Title: Resorcylic acid

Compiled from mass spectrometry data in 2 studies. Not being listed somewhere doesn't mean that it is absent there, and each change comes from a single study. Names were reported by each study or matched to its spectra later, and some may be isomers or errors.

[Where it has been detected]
* coastal seawater (microbial community) [1 study]
* seawater (microbial community) [1 study]
* sea ice (microbial community) [1 study]